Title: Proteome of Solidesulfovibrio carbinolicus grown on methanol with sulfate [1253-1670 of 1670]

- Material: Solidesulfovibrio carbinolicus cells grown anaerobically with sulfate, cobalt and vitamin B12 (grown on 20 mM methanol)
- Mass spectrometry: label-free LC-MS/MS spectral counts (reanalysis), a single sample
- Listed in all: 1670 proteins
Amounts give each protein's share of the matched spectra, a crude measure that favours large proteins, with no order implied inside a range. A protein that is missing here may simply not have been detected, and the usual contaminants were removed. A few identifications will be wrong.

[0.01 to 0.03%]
gene,accession,description
ahbD,A0A4P6HQJ7,Heme b synthase
amrB,A0A4P6HHY8,AmmeMemoRadiSam system protein B
aroE,A0A4P6HRF8,Shikimate dehydrogenase (NADP(+))
aroQ,A0A4P6HKV9,3-dehydroquinate dehydratase
asnB,A0A4P6HQH8,asparagine synthase (glutamine-hydrolyzing)
atpC,A0A4P6HP31,ATP synthase epsilon chain
bioA,A0A4P6I5U0,Adenosylmethionine-8-amino-7-oxononanoate aminotransferase
bioF,A0A4P6HJD4,8-amino-7-ketopelargonate synthase
C3Y92_00045,A0A4P6HKY3,Serine protease
C3Y92_00060,A0A4P6HEZ4,GAK system XXXCH domain-containing protein
C3Y92_00065,A0A4V0YQB5,ParA family protein
C3Y92_00115,A0A4P6HF02,NADPH-dependent FMN reductase
C3Y92_00160,A0A4P6HV43,RNA methyltransferase RsmF
C3Y92_00185,A0A4P6HF74,SGNH/GDSL hydrolase family protein
C3Y92_00210,A0A4P6HL09,ABC transporter substrate-binding protein
C3Y92_00285,A0A4V0YQB9,Extracellular endo-alpha-(1->5)-L-arabinanase C-terminal domain-containing protein
C3Y92_00315,A0A4P6HH22,Cell division ATP-binding protein FtsE
C3Y92_00320,A0A4P6HFQ6,Cell division protein FtsX
C3Y92_00430,A0A4P6HFS0,Agmatine deiminase
C3Y92_00450,A0A4P6HX25,TrkA family potassium uptake protein
C3Y92_00475,A0A4P6HHG9,histidine kinase
C3Y92_00615,A0A4P6HX52,Metal transporter
C3Y92_00625,A0A4P6HF91,Cell filamentation protein Fic
C3Y92_00645,A0A4P6HGE7,Uncharacterized protein
C3Y92_00655,A0A4P6HFV8,Two-component system response regulator
C3Y92_00675,A0A4P6HFA4,L-2-hydroxyglutarate oxidase
C3Y92_00730,A0A4V0YQC7,Phosphatase
C3Y92_00755,A0A4P6HH91,Uncharacterized protein
C3Y92_00795,A0A4P6HFH8,Alcohol dehydrogenase
C3Y92_00800,A0A4P6HHN1,histidine kinase
C3Y92_00845,A0A4P6HFI7,Aspartate ammonia-lyase
C3Y92_00890,A0A4P6HFE3,histidine kinase
C3Y92_00955,A0A4V0YQD1,siroheme decarboxylase
C3Y92_00960,A0A4P6HFQ5,Thioredoxin TrxC
C3Y92_00985,A0A4P6HLD1,Arginine/ornithine antiporter ArcD
C3Y92_01000,A0A4P6HQ04,Ribonucleoside triphosphate reductase
C3Y92_01005,A0A4P6HFG0,Dinitrogenase iron-molybdenum cofactor biosynthesis protein
C3Y92_01040,A0A4P6HG31,Probable 2-phosphosulfolactate phosphatase
C3Y92_01090,A0A4P6HG40,LysM domain-containing protein
C3Y92_01095,A0A4P6HLE7,Spore protein YkvP/CgeB glycosyl transferase-like domain-containing protein
C3Y92_01110,A0A4P6HQ20,Lipoprotein
C3Y92_01255,A0A4P6HRS7,3-oxoacyl-ACP synthase
C3Y92_01285,A0A4P6HFW2,Lrp/AsnC family transcriptional regulator
C3Y92_01345,A0A4P6HHX3,Membrane protein 6-pyruvoyl-tetrahydropterin synthase-related domain-containing protein
C3Y92_01350,A0A4P6HGS8,Glycosyl transferase
C3Y92_01430,A0A4P6HFT3,Response regulator
C3Y92_01435,A0A4V0YQE0,Sensory/regulatory protein RpfC
C3Y92_01440,A0A4P6HFZ2,Radical SAM protein
C3Y92_01510,A0A4P6HGC1,tRNA(5-methylaminomethyl-2-thiouridylate) methyltransferase
C3Y92_01515,A0A4P6HLP4,Geranylgeranyl reductase
C3Y92_01550,A0A4P6HGW9,"5-oxopent-3-ene-1,2,5-tricarboxylate decarboxylase"
C3Y92_01660,A0A4P6HGZ4,Histidine kinase
C3Y92_01670,A0A4P6HHQ5,Phosphohydrolase
C3Y92_01745,A0A4P6HFY9,Methyltransferase type 11
C3Y92_01780,A0A4P6HLU3,DUF342 domain-containing protein
C3Y92_01800,A0A4P6HFZ9,Uncharacterized protein
C3Y92_01835,A0A4P6HLV2,Choloylglycine hydrolase
C3Y92_01865,A0A4P6HI65,Transglycosylase
C3Y92_01905,A0A4P6HQ13,Pyridine nucleotide-disulfide oxidoreductase
C3Y92_01995,A0A4P6HLX7,DUF4881 domain-containing protein
C3Y92_02295,A0A4P6HGE6,Transcriptional regulator
C3Y92_02315,A0A4P6HGQ4,Chromosome partitioning protein ParB
C3Y92_02475,A0A4V0YQF9,Glycosyltransferase subfamily 4-like N-terminal domain-containing protein
C3Y92_02585,A0A4P6HGI8,Tetratricopeptide repeat protein
C3Y92_02600,A0A4P6HI52,Curli assembly protein CsgG
C3Y92_02740,A0A4P6HTB1,VapC toxin family PIN domain ribonuclease
C3Y92_02755,A0A4P6HI78,Flavinylation-associated cytochrome domain-containing protein
C3Y92_02780,A0A4P6HK51,ferredoxin:thioredoxin reductase
C3Y92_02785,A0A4P6HGF8,Glutaredoxin family protein
C3Y92_02900,A0A4P6HGN6,Serine/threonine protein kinase
C3Y92_02960,A0A4P6HHK8,Uncharacterized protein
C3Y92_02970,A0A4P6HH09,Uncharacterized protein
C3Y92_03060,A0A4P6HIP5,Uncharacterized protein
C3Y92_03130,A0A4P6HQK9,23S rRNA (Guanosine(2251)-2'-O)-methyltransferase RlmB
C3Y92_03135,A0A4P6HH34,Lytic transglycosylase
C3Y92_03335,A0A4P6HH66,4Fe-4S ferredoxin
C3Y92_03355,A0A4P6HKD5,Peroxiredoxin
C3Y92_03435,A0A4P6HHT8,Response regulator
C3Y92_03460,A0A4P6HYE4,Flavodoxin
C3Y92_03485,A0A4P6HIV1,Insulinase family protein
C3Y92_03505,A0A4P6HH92,Envelope stress response membrane protein PspC
C3Y92_03515,A0A4P6HYF3,Envelope stress response membrane protein PspC
C3Y92_03585,A0A4V0YQI0,Glycosyl transferase
C3Y92_03650,A0A4P6HHW9,Glycosyltransferase family 1 protein
C3Y92_03665,A0A4P6HMQ1,1-acyl-sn-glycerol-3-phosphate acyltransferase
C3Y92_03770,A0A4P6HMS0,Uncharacterized protein
C3Y92_03780,A0A4P6HKK2,Two-component system response regulator
C3Y92_03785,A0A4P6HH16,Histidine kinase
C3Y92_03990,A0A4P6HJ31,Peptide-binding protein
C3Y92_04000,A0A4P6HIR9,Rad50/SbcC-type AAA domain-containing protein
C3Y92_04095,A0A4P6HI38,Conjugal transfer protein TraB
C3Y92_04125,A0A4P6HH79,Mechanosensitive ion channel protein
C3Y92_04130,A0A4V0YQJ0,rRNA methyltransferase
C3Y92_04160,A0A4P6HMY5,Tim44 domain-containing protein
C3Y92_04355,A0A4P6HJ90,Transcriptional regulator
C3Y92_04360,A0A4P6HI84,HU family DNA-binding protein
C3Y92_04385,A0A4P6HKU1,Small mechanosensitive ion channel
C3Y92_04400,A0A4P6HHC6,Response regulator
C3Y92_04415,A0A4P6HI95,Peptidase M24 family protein
C3Y92_04435,A0A4P6HYU1,lipoate--protein ligase
C3Y92_04470,A0A4P6HJA5,ATPase
C3Y92_04490,A0A4P6HN35,Phosphoenolpyruvate synthase
C3Y92_04500,A0A4P6HKW1,2-hydroxy-3-oxopropionate reductase
C3Y92_04595,A0A4P6HYW9,Uncharacterized protein
C3Y92_04605,A0A4P6HHG6,Uncharacterized protein
C3Y92_04640,A0A4P6HN59,RNA-binding protein
C3Y92_04705,A0A4P6HYY7,Uncharacterized protein
C3Y92_04770,A0A4V0YQK2,Succinate dehydrogenase/fumarate reductase cytochrome b subunit
C3Y92_04775,A0A4P6HHJ2,C4-dicarboxylate transporter DctA
C3Y92_04785,A0A4P6I5Q7,CreA family protein
C3Y92_04840,A0A4P6HJH1,Acriflavine resistance protein B
C3Y92_04935,A0A4P6HHM1,Flagellar protein FliL
C3Y92_04950,A0A4P6HHM0,Lactate utilization protein
C3Y92_04955,A0A4P6HJI4,Uncharacterized protein
C3Y92_05025,A0A4P6HQ55,VWA domain-containing protein
C3Y92_05060,A0A4P6HJK2,Radical SAM protein
C3Y92_05065,A0A4P6HIK6,Glyoxalase
C3Y92_05105,A0A4P6HHP5,Damage-inducible protein DinB
C3Y92_05120,A0A4P6HJ94,histidine kinase
C3Y92_05200,A0A4P6HL87,Chemotaxis protein CheW
C3Y92_05325,A0A4P6HHU0,Sigma-54-dependent Fis family transcriptional regulator
C3Y92_05450,A0A4P6HJF0,ABC transporter permease
C3Y92_05915,A0A4V0YQM3,Tyr recombinase domain-containing protein
C3Y92_05970,A0A4V0YQM4,DNA methylase
C3Y92_05985,A0A4P6HIZ8,Helicase
C3Y92_06170,A0A4P6HJS0,Zinc-type alcohol dehydrogenase-like protein
C3Y92_06220,A0A4P6HJT0,L-2-amino-thiazoline-4-carboxylic acid hydrolase
C3Y92_06260,A0A4P6HI88,histidine kinase
C3Y92_06455,A0A4P6HZP2,Uncharacterized protein
C3Y92_06645,A0A4P6HZS1,ABC transporter
C3Y92_06680,A0A4P6HK08,Glutamate synthase
C3Y92_06690,A0A4P6HP73,Tetratricopeptide repeat-containing protein
C3Y92_06855,A0A4P6HZV8,tRNA(Ile)-lysidine synthetase
C3Y92_06900,A0A4P6HPA7,Bifunctional folylpolyglutamate synthase/dihydrofolate synthase
C3Y92_06935,A0A4P6HIK9,Aldehyde ferredoxin oxidoreductase
C3Y92_06945,A0A4P6HJF4,histidine kinase
C3Y92_06955,A0A4P6HIT3,Sensory/regulatory protein RpfC
C3Y92_07015,A0A4P6HKH2,Twitching motility protein PilT
C3Y92_07030,A0A4P6HIU3,DUF296 domain-containing protein
C3Y92_07045,A0A4P6HZY8,CarD family transcriptional regulator
C3Y92_07590,A0A4P6HJ36,Methyl-accepting chemotaxis protein
C3Y92_07645,A0A4P6HPL4,Acid phosphatase
C3Y92_07715,A0A4P6HMD8,Cold shock domain-containing protein
C3Y92_07775,A0A4V0YQQ6,Ferritin
C3Y92_07780,A0A4P6HIY2,TPM domain-containing protein
C3Y92_07790,A0A4P6HJT9,LemA family protein
C3Y92_07795,A0A4P6HKI3,PHP domain-containing protein
C3Y92_07895,A0A4P6HJV7,FadR family transcriptional regulator
C3Y92_08010,A0A4P6HPS5,Thioester oxidase
C3Y92_08125,A0A4P6HJC7,Cobalamin biosynthesis protein CobW
C3Y92_08170,A0A4P6HKP3,CBS domain-containing protein
C3Y92_08255,A0A4P6HJ59,Phosphate uptake regulator PhoU
C3Y92_08295,A0A4P6HJE7,Probable sensor domain-containing protein
C3Y92_08300,A0A4V0YQR6,PilZ domain-containing protein
C3Y92_08360,A0A4V0YQR7,Inositol-1-monophosphatase
C3Y92_08535,A0A4V0YQS0,Uncharacterized protein
C3Y92_08545,A0A4P6HL54,Uncharacterized protein
C3Y92_08665,A0A4P6HVD0,Pyruvate ferredoxin oxidoreductase
C3Y92_08755,A0A4P6HMU1,DUF1640 domain-containing protein
C3Y92_08810,A0A4P6I0Q2,Anti-anti-sigma factor
C3Y92_08845,A0A4P6HKY8,YkgJ family cysteine cluster protein
C3Y92_08855,A0A4P6HQ49,Anti-sigma factor antagonist
C3Y92_08915,A0A4P6I0R5,TIGR03067 domain-containing protein
C3Y92_08995,A0A4P6HJG9,Iron transporter FeoA
C3Y92_09030,A0A4P6HMY4,Two-component system response regulator
C3Y92_09040,A0A4V0YQS9,XRE family transcriptional regulator
C3Y92_09185,A0A4V0YRE1,ATP-grasp domain-containing protein
C3Y92_09200,A0A4P6I0W2,PIG-L family deacetylase
C3Y92_09235,A0A4P6HL49,Fatty-acid--CoA ligase
C3Y92_09270,A0A4P6HQ90,Leucine-binding protein domain-containing protein
C3Y92_09280,A0A4P6HJL6,Histidine kinase
C3Y92_09320,A0A4P6HJV2,Polyprenyl synthetase
C3Y92_09355,A0A4P6HQC1,Haloacid dehalogenase
C3Y92_09415,A0A4P6HQD0,DUF304 domain-containing protein
C3Y92_09430,A0A4P6HJX1,Sigma-54-dependent Fis family transcriptional regulator
C3Y92_09445,A0A4P6HJP4,Peptide ABC transporter permease
C3Y92_09635,A0A4P6I134,2-amino-thiazoline-4-carboxylic acid hydrolase
C3Y92_09765,A0A4P6HLM4,Glutamate dehydrogenase
C3Y92_09930,A0A4P6HKQ1,Magnetosome protein MamS/MamX domain-containing protein
C3Y92_10055,A0A4P6HNE1,Nitroreductase
C3Y92_10105,A0A4P6HNE9,Uncharacterized protein
C3Y92_10180,A0A4P6HK37,Peptidoglycan-binding protein
C3Y92_10340,A0A4V0YQV3,Iron-sulfur cluster carrier protein
C3Y92_10365,A0A4P6HKD9,Lipoprotein
C3Y92_10560,A0A4P6HKF2,Transcriptional regulator
C3Y92_10605,A0A4P6HKH5,SGNH/GDSL hydrolase family protein
C3Y92_10620,A0A4P6HNM7,MarR family transcriptional regulator
C3Y92_10625,A0A4P6HKF9,Phosphodiesterase
C3Y92_10685,A0A4P6HQS2,Pilus assembly protein PilZ
C3Y92_10725,A0A4P6HRK9,S9 family peptidase
C3Y92_10840,A0A4P6HKJ2,HlyC/CorC family transporter
C3Y92_10920,A0A4P6HLW9,ABC transporter ATP-binding protein
C3Y92_10935,A0A4P6I1P3,CBS domain-containing protein
C3Y92_11015,A0A4P6I5V6,NUDIX hydrolase
C3Y92_11070,A0A4P6HM92,VacJ family lipoprotein
C3Y92_11235,A0A4P6HKV6,SPOR domain-containing protein
C3Y92_11240,A0A4V0YQW9,Pyruvoyl-dependent arginine decarboxylase AaxB
C3Y92_11305,A0A4P6HLB8,Uncharacterized protein
C3Y92_11315,A0A4P6HKT6,DNA-binding response regulator
C3Y92_11340,A0A4V0YQX1,DUF362 domain-containing protein
C3Y92_11435,A0A4P6HRA0,Adenylate cyclase
C3Y92_11520,A0A4P6HLF1,RNA polymerase sigma factor
C3Y92_11660,A0A4P6HP32,ATP-dependent RecD-like DNA helicase
C3Y92_11690,A0A4P6HLI1,Tfp pilus assembly protein PilF
C3Y92_11825,A0A4P6HP63,Beta-N-acetylhexosaminidase
C3Y92_11870,A0A4P6I233,YbbR-like domain-containing protein
C3Y92_11895,A0A4P6HMN1,PAS domain S-box protein
C3Y92_11955,A0A4P6HMF2,Phenylphosphate carboxylase subunit delta
C3Y92_12015,A0A4P6HL55,Uncharacterized protein
C3Y92_12020,A0A4P6HRI5,Diaminopimelate aminotransferase
C3Y92_12135,A0A4P6HL71,histidine kinase
C3Y92_12210,A0A4V0YQY7,NAD(P)H dehydrogenase
C3Y92_12285,A0A4P6HLA0,DUF459 domain-containing protein
C3Y92_12670,A0A4P6HLG0,[Fe-S]-binding protein
C3Y92_12690,A0A4P6HMT9,SorC family transcriptional regulator
C3Y92_12720,A0A4P6HLM2,[Fe-S]-binding protein
C3Y92_12760,A0A4P6I2J2,Na(+)/H(+) antiporter subunit D
C3Y92_12770,A0A4P6HLM9,Cation:proton antiporter
C3Y92_12825,A0A4P6HQB9,ABC transporter substrate-binding protein
C3Y92_12845,A0A4P6HM24,MarR family transcriptional regulator
C3Y92_12850,A0A4P6HMW6,Potassium transporter KefB
C3Y92_12870,A0A4P6HPP9,ABC transporter substrate-binding protein
C3Y92_12900,A0A4P6HM30,tRNA nucleotidyltransferase
C3Y92_12975,A0A4P6I2M9,Glycerate kinase
C3Y92_13005,A0A4P6HN86,P-type Zn(2+) transporter
C3Y92_13035,A0A4P6I2N6,Efflux transporter periplasmic adaptor subunit
C3Y92_13045,A0A4P6HLS3,MarR family transcriptional regulator
C3Y92_13050,A0A4V0YR03,Xylose isomerase
C3Y92_13065,A0A4P6HM56,Esterase
C3Y92_13205,A0A4P6HLU7,Cyclic nucleotide-binding protein
C3Y92_13370,A0A4P6HS40,Uncharacterized protein
C3Y92_13440,A0A4P6HLX9,ABC transporter ATP-binding protein
C3Y92_13465,A0A4P6HN54,Crp/Fnr family transcriptional regulator
C3Y92_13515,A0A4P6HTJ7,Response regulator
C3Y92_13620,A0A4P6HN78,Serine hydrolase
C3Y92_13665,A0A4V0YR14,Uncharacterized protein
C3Y92_13750,A0A4P6HS95,Methylamine utilization protein
C3Y92_13795,A0A4P6HM06,Uncharacterized protein
C3Y92_13965,A0A4P6HM34,HTH cro/C1-type domain-containing protein
C3Y92_13995,A0A4P6HM33,Type 1 glutamine amidotransferase domain-containing protein
C3Y92_14065,A0A4P6HML3,Cytosolic protein
C3Y92_14265,A0A4P6HNT7,Polysaccharide deacetylase
C3Y92_14320,A0A4P6HM91,HlyD family type I secretion periplasmic adaptor subunit
C3Y92_14355,A0A4P6HQB7,NADH-quinone oxidoreductase subunit NuoE
C3Y92_14445,A0A4P6HNK6,DUF362 domain-containing protein
C3Y92_14450,A0A4P6HMA7,Prenyltransferase
C3Y92_14560,A0A4P6HSL1,Hpt domain-containing protein
C3Y92_14565,A0A4P6I3C4,histidine kinase
C3Y92_14610,A0A4P6HSL9,Response regulator
C3Y92_14745,A0A4P6HMG2,Transcriptional regulator
C3Y92_14795,A0A4P6HMH1,Tungsten ABC transporter substrate-binding protein
C3Y92_15110,A0A4P6HN48,Bifunctional cobalt-precorrin-7 (C(5))-methyltransferase/cobalt-precorrin-6B (C(15))-methyltransferase
C3Y92_15270,A0A4P6HP93,Flavoredoxin
C3Y92_15275,A0A4P6HN77,Nitroreductase family protein
C3Y92_15375,A0A4P6HN93,Glycosyl transferase
C3Y92_15385,A0A4P6HMS6,Aldehyde ferredoxin oxidoreductase
C3Y92_15420,A0A4P6HMT5,histidine kinase
C3Y92_15435,A0A4P6HNA6,PLP-dependent aminotransferase family protein
C3Y92_15450,A0A4P6HSZ4,Ribosomal RNA methyltransferase FtsJ domain-containing protein
C3Y92_15505,A0A4P6HMU5,Uncharacterized protein
C3Y92_15600,A0A4P6HP98,Universal stress protein
C3Y92_15735,A0A4P6I3W7,XRE family transcriptional regulator
C3Y92_15805,A0A4P6HNH2,Uncharacterized protein
C3Y92_15815,A0A4P6HN01,Uncharacterized protein
C3Y92_15895,A0A4V0YR56,N-acetyltransferase domain-containing protein
C3Y92_15910,A0A4P6HPL2,Molybdopterin dehydrogenase
C3Y92_15945,A0A4P6I3Y7,Acetoin utilization protein
C3Y92_16000,A0A4P6HR16,Two-component system response regulator
C3Y92_16140,A0A4P6HPI8,Phosphatase
C3Y92_16160,A0A4P6HR40,DUF47 domain-containing protein
C3Y92_16170,A0A4V0YR61,Alpha/beta hydrolase
C3Y92_16225,A0A4P6HN75,4-amino-4-deoxy-L-arabinose transferase
C3Y92_16235,A0A4P6HNP8,TlpA family protein disulfide reductase
C3Y92_16240,A0A4P6HPK4,Peroxiredoxin
C3Y92_16330,A0A4P6HN96,Anti-sigma factor antagonist
C3Y92_16340,A0A4P6HPU4,GNAT family N-acetyltransferase
C3Y92_16405,A0A4P6HNA4,YkgJ family cysteine cluster protein
C3Y92_16520,A0A4P6I469,Hydrogenase
C3Y92_16565,A0A4P6HND3,histidine kinase
C3Y92_16625,A0A4P6I487,Lysophospholipase
C3Y92_16630,A0A4P6HRD3,Pyridoxamine 5'-phosphate oxidase family protein
C3Y92_16635,A0A4P6HNG6,Type 1 glutamine amidotransferase
C3Y92_16655,A0A4P6HNX6,Daunorubicin biosynthesis sensory transduction protein DnrJ
C3Y92_16795,A0A4P6HNI3,Cysteine desulfurase
C3Y92_16870,A0A4P6HP07,Multidrug transporter AcrB
C3Y92_16960,A0A4P6HNM3,Peptidoglycan-binding protein
C3Y92_17035,A0A4P6HNL9,Sigma-54-dependent Fis family transcriptional regulator
C3Y92_17045,A0A4P6HP28,General secretion pathway protein GspE
C3Y92_17055,A0A4P6HNM2,Type II and III secretion system protein
C3Y92_17070,A0A4P6HS51,Pilus assembly protein PilM
C3Y92_17080,A0A4P6HNN8,Type IV pili twitching motility protein PilT
C3Y92_17250,A0A4P6HQA3,Lytic murein transglycosylase
C3Y92_17265,A0A4P6HQ33,Lipocalin-like domain-containing protein
C3Y92_17280,A0A4P6I4I4,Uncharacterized protein
C3Y92_17335,A0A4P6I4J4,Riboflavin biosynthesis protein
C3Y92_17350,A0A4V0YR83,Phosphatase
C3Y92_17475,A0A4P6HQ78,Asparaginase
C3Y92_17490,A0A4P6I4L8,Branched-chain amino acid ABC transporter permease
C3Y92_17505,A0A4V0YR86,IclR family transcriptional regulator
C3Y92_17585,A0A4P6HQ96,Anion transporter
C3Y92_17630,A0A4P6HPD4,Deoxyribodipyrimidine photo-lyase
C3Y92_17660,A0A4P6HNY2,Diguanylate cyclase
C3Y92_17755,A0A4P6HS27,DNA-binding protein
C3Y92_17830,A0A4P6HPH3,Transcriptional regulator
C3Y92_17835,A0A4P6HQE5,Chromosome partitioning protein
C3Y92_17850,A0A4P6I4S1,DUF4239 domain-containing protein
C3Y92_17885,A0A4P6HQF3,DUF4198 domain-containing protein
C3Y92_17910,A0A4P6HQF1,D-alanyl-D-alanine dipeptidase
C3Y92_17925,A0A4P6HP21,"Cupin fold metalloprotein, WbuC family"
C3Y92_17960,A0A4P6HS64,Uncharacterized protein
C3Y92_18175,A0A4P6HP57,Uncharacterized protein
C3Y92_18290,A0A4P6HSB6,Uncharacterized protein
C3Y92_18300,A0A4V0YRA1,Uncharacterized protein
C3Y92_18345,A0A4P6HP90,Phage tail protein
C3Y92_18375,A0A4P6HQM7,Tfp pilus assembly protein PilF
C3Y92_18475,A0A4P6HPS8,histidine kinase
C3Y92_18500,A0A4P6HSF0,VOC family protein
C3Y92_18505,A0A4P6HPB3,Uncharacterized protein
C3Y92_18575,A0A4P6HPU7,Uncharacterized protein
C3Y92_18585,A0A4P6HPC2,Dissimilatory sulfite reductase-asociated protein DsvD
C3Y92_18620,A0A4P6HPC9,RidA family protein
C3Y92_18630,A0A4P6HPV4,[Fe-S]-binding protein
C3Y92_18710,A0A4P6HQS7,Uncharacterized protein
C3Y92_18715,A0A4P6HPE0,Glycosyltransferase family 1 protein
C3Y92_18720,A0A4P6HUJ3,Glycosyl transferase
C3Y92_18810,A0A4P6HQU4,Teichoic acid biosynthesis protein
C3Y92_18870,A0A4P6HUL6,B12-binding domain-containing radical SAM protein
C3Y92_18880,A0A4P6HSS1,Lauroyl acyltransferase
C3Y92_18885,A0A4P6HPG5,Cell wall biosynthesis glycosyltransferase
C3Y92_18890,A0A4V0YRB2,IS110 family transposase
C3Y92_18895,A0A4P6HPH0,B12-binding domain-containing radical SAM protein
C3Y92_18910,A0A4P6HQV4,histidine kinase
C3Y92_18945,A0A4V0YRB3,Polysaccharide biosynthesis protein
C3Y92_18965,A0A4P6HQW6,Phosphodiesterase
C3Y92_18985,A0A4P6HST6,Uncharacterized protein
C3Y92_19050,A0A4P6HPJ3,Arsenite methyltransferase
C3Y92_19075,A0A4P6HUQ1,Transcriptional regulator
C3Y92_19095,A0A4P6HPK0,histidine kinase
C3Y92_19190,A0A4P6HVK2,MPN domain-containing protein
C3Y92_19235,A0A4P6HQ54,Uncharacterized protein
C3Y92_19305,A0A4P6I5C5,Methionine ABC transporter ATP-binding protein
C3Y92_19310,A0A4P6HSY4,ABC transporter ATP-binding protein
C3Y92_19325,A0A4P6HPP5,Transcriptional regulator
C3Y92_19335,A0A4P6HQ71,Response regulator
C3Y92_19355,A0A4P6I5D8,Uncharacterized protein
C3Y92_19530,A0A4P6I5F6,histidine kinase
C3Y92_19570,A0A4P6HPT6,DUF3859 domain-containing protein
C3Y92_19600,A0A4V0YRC5,YbhB/YbcL family Raf kinase inhibitor-like protein
C3Y92_19685,A0A4P6I5I3,Uncharacterized protein
C3Y92_19915,A0A4P6HPY7,Uncharacterized protein
C3Y92_19935,A0A4P6HQH7,Transcriptional regulator
C3Y92_20095,A0A4P6I635,Methyltransferase type 11 domain-containing protein
C3Y92_20250,A0A4P6HRV7,Transposase
C3Y92_20355,A0A4P6HRX7,Class I SAM-dependent methyltransferase
C3Y92_20360,A0A4P6HQN3,Short-chain dehydrogenase
C3Y92_20380,A0A4P6HQM1,Phosphoribosylglycinamide synthetase
C3Y92_20405,A0A4P6HRY5,Transketolase
C3Y92_20435,A0A4V0YRF7,Uncharacterized protein
C3Y92_20465,A0A4P6HQQ6,Class I SAM-dependent methyltransferase
C3Y92_20470,A0A4P6HVU0,6-hydroxymethylpterin diphosphokinase MptE-like domain-containing protein
C3Y92_20515,A0A4P6HQR6,AMP-dependent synthetase/ligase domain-containing protein
C3Y92_20640,A0A4P6HQV0,Initiator Rep protein WH1 domain-containing protein
cas5c,A0A4P6HK77,Type I-C CRISPR-associated protein Cas5
cls,A0A4P6HK15,Cardiolipin synthase
cmk,A0A4P6HME4,Cytidylate kinase
cobD,A0A4P6I093,Cobalamin biosynthesis protein CobD
csrA,A0A4P6HLS1,Translational regulator CsrA
dut,A0A4P6HRM0,Deoxyuridine 5'-triphosphate nucleotidohydrolase
dxr,A0A4P6HPA3,1-deoxy-D-xylulose 5-phosphate reductoisomerase
era,A0A4P6HPZ0,GTPase Era
fliN,A0A4P6HRB1,Flagellar motor switch protein FliN
ftsY,A0A4P6HQR4,Signal recognition particle receptor FtsY
gmk,A0A4P6HHW2,Guanylate kinase
hisA,A0A4P6HKC4,1-(5-phosphoribosyl)-5-[(5-phosphoribosylamino)methylideneamino] imidazole-4-carboxamide isomerase
hisF,A0A4P6HLS7,Imidazole glycerol phosphate synthase subunit HisF
hpt,A0A4P6HKS9,Hypoxanthine phosphoribosyltransferase
hybD,A0A4P6HLZ9,HyaD/HybD family hydrogenase maturation endopeptidase
infA,A0A4P6HJY1,Translation initiation factor IF-1
infC,A0A4P6HPB4,Translation initiation factor IF-3
leuD,A0A4P6I2W6,3-isopropylmalate dehydratase small subunit
livF,A0A4P6HHA7,Branched-chain amino acid ABC transporter ATP-binding protein
moaA,A0A4P6HQA5,"GTP 3',8-cyclase"
moaC,A0A4P6I108,Cyclic pyranopterin monophosphate synthase
mraZ,A0A4P6HNF9,Transcriptional regulator MraZ
mrdA,A0A4P6HP39,Penicillin-binding protein 2
murI,A0A4P6HNF0,Glutamate racemase
nadK,A0A4P6HK81,NAD kinase
nuoI,A0A4P6HNV3,NADH-quinone oxidoreductase subunit I
nusB,A0A4P6HS89,Transcription antitermination protein NusB
pdxA,A0A4P6HKL7,4-hydroxythreonine-4-phosphate dehydrogenase PdxA
pgl,A0A4P6I4P0,6-phosphogluconolactonase
pgsA,A0A4P6HK65,CDP-diacylglycerol--glycerol-3-phosphate 3-phosphatidyltransferase
purN,A0A4V0YQD4,Phosphoribosylglycinamide formyltransferase
purU,A0A4P6HQM3,Formyltetrahydrofolate deformylase
pyrR,A0A4P6HQ41,Bifunctional protein PyrR
rex,A0A4P6HI90,Redox-sensing transcriptional repressor Rex
ribB,A0A4P6I3P2,"3,4-dihydroxy-2-butanone 4-phosphate synthase"
rimP,A0A4P6HIA5,Ribosome maturation factor RimP
rnc,A0A4P6HM65,Ribonuclease 3
rnpA,A0A4P6HTD7,Ribonuclease P protein component
rpiB,A0A4P6I1B0,Ribose 5-phosphate isomerase B
rplK,A0A4P6HJY7,Large ribosomal subunit protein uL11
rplX,A0A4V0YR37,Large ribosomal subunit protein uL24
rpmE,A0A4P6HJX7,Large ribosomal subunit protein bL31
rpsK,A0A4P6I3G5,Small ribosomal subunit protein uS11
secE,A0A4P6HK99,Protein translocase subunit SecE
secY,A0A4P6HMH9,Protein translocase subunit SecY
selD,A0A4P6HK79,"Selenide, water dikinase"
tatA,A0A4P6HNK4,Sec-independent protein translocase protein TatA
tatB,A0A4P6HLU2,Sec-independent protein translocase protein TatA
thyX,A0A4P6HIH8,Flavin-dependent thymidylate synthase
trmD,A0A4P6HHH4,tRNA (guanine-N(1)-)-methyltransferase
trmH,A0A4P6I217,tRNA (guanosine(18)-2'-O)-methyltransferase
trpF,A0A4P6HP00,N-(5'-phosphoribosyl)anthranilate isomerase
trxB,A0A4P6HKC6,Thioredoxin reductase
ubiX,A0A4P6HL77,Flavin prenyltransferase UbiX
uppS,A0A4P6HHX7,Isoprenyl transferase
ygbF,A0A4P6HZ13,Tol-pal system protein YbgF